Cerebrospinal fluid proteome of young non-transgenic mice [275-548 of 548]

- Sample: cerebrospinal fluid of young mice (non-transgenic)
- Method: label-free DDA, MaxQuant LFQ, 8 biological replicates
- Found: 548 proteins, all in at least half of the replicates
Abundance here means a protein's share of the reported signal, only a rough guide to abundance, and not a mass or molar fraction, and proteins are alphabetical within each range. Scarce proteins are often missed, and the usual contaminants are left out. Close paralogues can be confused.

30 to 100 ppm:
Arhgdia (Rho GDP-dissociation inhibitor 1); C1qa (Complement C1q subcomponent subunit A); Cspg5 (Chondroitin sulfate proteoglycan 5); Cx3cl1 (Fractalkine); Dpt (Dermatopontin); Gpc1 (Glypican-1); Gpx3 (Glutathione peroxidase 3); Hmgb1 (High mobility group protein B1); Igkv12-41 (Immunoglobulin kappa chain variable 12-41); Lamc1 (Laminin subunit gamma-1); Lyve1 (Lymphatic vessel endothelial hyaluronic acid receptor 1); Msn (Moesin); Mydgf (Myeloid-derived growth factor); Myl1 (Myosin light chain 1/3, skeletal muscle isoform); Nptn (Neuroplastin); Olfm1 (Noelin); Pdia3 (Protein disulfide-isomerase A3); Pgm1 (Phosphoglucomutase-1).
Plxnb2 (Plexin-B2); Sorcs2 (VPS10 domain-containing receptor SorCS2); Sorcs3 (VPS10 domain-containing receptor SorCS3); Tgfbi (Transforming growth factor-beta-induced protein ig-h3); Tkt (Transketolase); Tnfrsf21 (Tumor necrosis factor receptor superfamily member 21).

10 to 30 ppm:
Aamdc (Mth938 domain-containing protein); Acan (Aggrecan core protein); Acyp2 (Acylphosphatase-2); Adamts2 (A disintegrin and metalloproteinase with thrombospondin motifs 2); Adgrl1 (Adhesion G protein-coupled receptor L1); Ak1 (Adenylate kinase isoenzyme 1); Akr1a1 (Aldo-keto reductase family 1 member A1); Akr1b1 (Aldo-keto reductase family 1 member B1); Aldh1a2 (Retinal dehydrogenase 2); Aldoc (Fructose-bisphosphate aldolase C); Amy1 (Alpha-amylase 1); Anxa1 (Annexin A1); Anxa5 (Annexin A5); Arsb (Arylsulfatase B); Atox1 (Copper transport protein ATOX1); Atp1a2/Atp1a3 (Sodium/potassium-transporting ATPase subunit alpha-2); B4gat1 (Beta-1,4-glucuronyltransferase 1); Blvrb (Flavin reductase (NADPH)); Bmp1 (Bone morphogenetic protein 1); Btd (Biotinidase); C1ra/C1rb (Complement C1r-A subcomponent); C1s1/C1s2 (Complement C1s-1 subcomponent); C8g (Complement component C8 gamma chain); Ca1 (Carbonic anhydrase 1); Cadm2 (Cell adhesion molecule 2).
Calca (Calcitonin gene-related peptide 1); Calm1 (Calmodulin); Cant1 (Soluble calcium-activated nucleotidase 1); Cdh10 (Cadherin-10); Cdh5 (Cadherin-5); Cfp (Properdin); Cgref1 (Cell growth regulator with EF hand domain protein 1); Cntn4 (Contactin-4); Colec12 (Collectin-12); Cotl1 (Coactosin-like protein); Csf1 (Macrophage colony-stimulating factor 1); Ctbs (Di-N-acetylchitobiase); Ctla2a (Protein CTLA-2-alpha); Ctsc (Dipeptidyl peptidase 1); Ctsh (Pro-cathepsin H); Ddt (D-dopachrome decarboxylase); Dpysl2 (Dihydropyrimidinase-related protein 2); Dsp (Desmoplakin); Dstn (Destrin); Edn3 (Endothelin-3); Eef1a1 (Elongation factor 1-alpha 1); Eef2 (Elongation factor 2); Efemp2 (EGF-containing fibulin-like extracellular matrix protein 2); Eno2 (Gamma-enolase); Enpp5 (Ectonucleotide pyrophosphatase/phosphodiesterase family member 5).
F13b (Coagulation factor XIII B chain); Fam20c (Extracellular serine/threonine protein kinase FAM20C); Fbln5 (Fibulin-5); Fkbp1a (Peptidyl-prolyl cis-trans isomerase FKBP1A); Frrs1l (DOMON domain-containing protein FRRS1L); Fth1 (Ferritin heavy chain); Ganab (Neutral alpha-glucosidase AB); Gda (Guanine deaminase); Gdi1 (Rab GDP dissociation inhibitor alpha); Gfap (Glial fibrillary acidic protein); Gfra2 (GDNF family receptor alpha-2); Ggh (Gamma-glutamyl hydrolase); Glo1 (Lactoylglutathione lyase); Glul (Glutamine synthetase); Gns (N-acetylglucosamine-6-sulfatase); Gpi (Glucose-6-phosphate isomerase); Gpx1 (Glutathione peroxidase 1); Gsta4 (Glutathione S-transferase A4); Hgfac (Hepatocyte growth factor activator serine protease); Hint1 (Adenosine 5'-monophosphoramidase HINT1); Hnrnpa2b1 (Heterogeneous nuclear ribonucleoproteins A2/B1); Hp (Haptoglobin); Hsp90ab1 (Heat shock protein HSP 90-beta); Hsp90b1 (Endoplasmin); Hspe1 (10 kDa heat shock protein, mitochondrial).
Ids (Iduronate 2-sulfatase); Ighv3-6 (Ig heavy chain V region 3-6); Igkv6-17 (Immunoglobulin kappa chain variable 6-17); Islr (Immunoglobulin superfamily containing leucine-rich repeat protein); Isyna1 (Inositol-3-phosphate synthase 1); Jup (Junction plakoglobin); L1cam (Neural cell adhesion molecule L1); Lama4 (Laminin subunit alpha-4); Lasp1 (LIM and SH3 domain protein 1); Lbp (Lipopolysaccharide-binding protein); Lcat (Phosphatidylcholine-sterol acyltransferase); Lfng (Beta-1,3-N-acetylglucosaminyltransferase lunatic fringe); Lgals1 (Galectin-1); Lman2 (Vesicular integral-membrane protein VIP36); Lrrc4b (Leucine-rich repeat-containing protein 4B); Ltbp4 (Latent-transforming growth factor beta-binding protein 4); Ly86 (Lymphocyte antigen 86); Mdh2 (Malate dehydrogenase, mitochondrial); Mif (Macrophage migration inhibitory factor); Minpp1 (Multiple inositol polyphosphate phosphatase 1); Mmp17 (Matrix metalloproteinase-17); Mmp2 (72 kDa type IV collagenase); Mrc2 (C-type mannose receptor 2); Myl6 (Myosin light polypeptide 6); Ndrg4 (Protein NDRG4).
Nicol1 (NELL2-interacting cell ontogeny regulator 1); Npy (Pro-neuropeptide Y); Nxph1 (Neurexophilin-1); Oaf (Out at first protein homolog); Olfml3 (Olfactomedin-like protein 3); P01638 (Ig kappa chain V-V region L6); P01645 (Ig kappa chain V-V region HP 93G7); P01799 (Ig heavy chain V-III region ABE-47N); P01843 (Ig lambda-1 chain C region); P01878 (Ig alpha chain C region); P4hb (Protein disulfide-isomerase); Park7 (Parkinson disease protein 7 homolog); Pcp2 (Purkinje cell protein 2); Pdxk (Pyridoxal kinase); Pdyn (Proenkephalin-B); Pglyrp2 (N-acetylmuramoyl-L-alanine amidase); Phpt1 (14 kDa phosphohistidine phosphatase); Plod1 (Procollagen-lysine,2-oxoglutarate 5-dioxygenase 1); Plxdc2 (Plexin domain-containing protein 2); Pmch (Pro-MCH); Pon1 (Serum paraoxonase/arylesterase 1); Ppib (Peptidyl-prolyl cis-trans isomerase B); Prdx1 (Peroxiredoxin-1); Prdx2 (Peroxiredoxin-2); Prdx6 (Peroxiredoxin-6).
Prg4 (Proteoglycan 4); Ptprd (Receptor-type tyrosine-protein phosphatase delta); Ptprg (Receptor-type tyrosine-protein phosphatase gamma); Ptprn (Receptor-type tyrosine-protein phosphatase-like N); Ptprs (Receptor-type tyrosine-protein phosphatase S); Ran (GTP-binding nuclear protein Ran); Rgmb (Repulsive guidance molecule B); Rnaset2 (Ribonuclease T2); S100a6 (Protein S100-A6); S100b (Protein S100-B); Scn4b (Sodium channel regulatory subunit beta-4); Sdf4 (45 kDa calcium-binding protein); Sema6d (Semaphorin-6D); Serpina1a (Alpha-1-antitrypsin 1-1); Serpinb6 (Serpin B6); Sez6 (Seizure protein 6); Sh3bgrl (Adapter Sh3bgrl); Sh3bgrl3 (SH3 domain-binding glutamic acid-rich-like protein 3); Spint2 (Kunitz-type protease inhibitor 2); Spock1 (Testican-1); Stip1 (Stress-induced-phosphoprotein 1); Taldo1 (Transaldolase); Tgfb2 (Transforming growth factor beta-2 proprotein); Tmem132a (Transmembrane protein 132A); Tmsb4x (Thymosin beta-4).
Tpm1 (Tropomyosin alpha-1 chain); Tpm3 (Tropomyosin alpha-3 chain); Tpm4 (Tropomyosin alpha-4 chain); Tppp3 (Tubulin polymerization-promoting protein family member 3); Ucma (Unique cartilage matrix-associated protein); Vcam1 (Vascular cell adhesion protein 1); Vcp (Transitional endoplasmic reticulum ATPase); Vip (VIP peptides); Vstm2b (V-set and transmembrane domain-containing protein 2B); Wdr1 (WD repeat-containing protein 1); Wfikkn2 (WAP, Kazal, immunoglobulin, Kunitz and NTR domain-containing protein 2); Xylt1 (Xylosyltransferase 1); Ywhag (14-3-3 protein gamma).

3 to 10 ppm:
Acyp1 (Acylphosphatase-1); Adipoq (Adiponectin); Ahcy (Adenosylhomocysteinase); Anxa2 (Annexin A2); Apeh (Acylamino-acid-releasing enzyme); Apoc3 (Apolipoprotein C-III); Asah2 (Neutral ceramidase); Atp6ap2 (Renin receptor); Avp (Vasopressin-neurophysin 2-copeptin); Bgn (Biglycan); Calb1 (Calbindin); Cbln3 (Cerebellin-3); Cd14 (Monocyte differentiation antigen CD14); Cd44 (CD44 antigen); Cdh11 (Cadherin-11); Clta (Clathrin light chain A); Cltc (Clathrin heavy chain 1).
Cmpk1 (UMP-CMP kinase); Cndp2 (Cytosolic non-specific dipeptidase); Cntfr (Ciliary neurotrophic factor receptor subunit alpha); Cntn6 (Contactin-6); Col4a2 (Collagen alpha-2(IV) chain); Col6a1 (Collagen alpha-1(VI) chain); Cpn1 (Carboxypeptidase N catalytic chain); Crip1 (Cysteine-rich protein 1); Crp (C-reactive protein); Csrp1 (Cysteine and glycine-rich protein 1); Dld (Dihydrolipoyl dehydrogenase, mitochondrial); Dpp7 (Dipeptidyl peptidase 2); Dpysl3 (Dihydropyrimidinase-related protein 3); F13a1 (Coagulation factor XIII A chain); Fabp3 (Fatty acid-binding protein, heart); Fgfr3 (Fibroblast growth factor receptor 3); Fgl2 (Fibroleukin).
Fhl1 (Four and a half LIM domains protein 1); Gaa (Lysosomal alpha-glucosidase); Gas6 (Growth arrest-specific protein 6); Gdi2 (Rab GDP dissociation inhibitor beta); Gpr37l1 (G-protein coupled receptor 37-like 1); Gstm2/Gstm7 (Glutathione S-transferase Mu 2); Hdgf (Hepatoma-derived growth factor); Hnrnpa3 (Heterogeneous nuclear ribonucleoprotein A3); Hsp90aa1 (Heat shock protein HSP 90-alpha); Htra1 (Serine protease HTRA1); Idh1 (Isocitrate dehydrogenase [NADP] cytoplasmic); Igfals (Insulin-like growth factor-binding protein complex acid labile subunit); Igkv5-48 (Immunoglobulin kappa variable 5-48); Igsf1 (Immunoglobulin superfamily member 1); Lag3 (Lymphocyte activation gene 3 protein); Lama2 (Laminin subunit alpha-2); Lamp1 (Lysosome-associated membrane glycoprotein 1).
Lmna (Prelamin-A/C); Lta4h (Leukotriene A-4 hydrolase); Man2a2 (Alpha-mannosidase 2x); Megf10 (Multiple epidermal growth factor-like domains protein 10); Mtpn (Myotrophin); Nid2 (Nidogen-2); Nlgn4l (Neuroligin 4-like); Omd (Osteomodulin); P01636 (Ig kappa chain V-V region MOPC 149); Pdia4 (Protein disulfide-isomerase A4); Pea15 (Astrocytic phosphoprotein PEA-15); Prelp (Prolargin); Prkcsh (Glucosidase 2 subunit beta); Psma3 (Proteasome subunit alpha type-3); Pygm (Glycogen phosphorylase, muscle form); Rbp1 (Retinol-binding protein 1); Ret (Proto-oncogene tyrosine-protein kinase receptor Ret).
Rnase1 (Ribonuclease pancreatic); Rnh1 (Ribonuclease inhibitor); Robo1 (Roundabout homolog 1); Rpl7a (Large ribosomal subunit protein eL8); Sema4b (Semaphorin-4B); Serpina10 (Protein Z-dependent protease inhibitor); Serpinb1a (Leukocyte elastase inhibitor A); Tagln2 (Transgelin-2); Tubb5 (Tubulin beta-5 chain); Tufm (Elongation factor Tu, mitochondrial); Txn (Thioredoxin); Txndc17 (Thioredoxin domain-containing protein 17); Uchl1 (Ubiquitin carboxyl-terminal hydrolase isozyme L1); Vcl (Vinculin); Ywhah (14-3-3 protein eta).

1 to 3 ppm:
Adss1 (Adenylosuccinate synthetase isozyme 1); Psma6 (Proteasome subunit alpha type-6); Sptan1 (Spectrin alpha chain, non-erythrocytic 1); Sptbn1 (Spectrin beta chain, non-erythrocytic 1).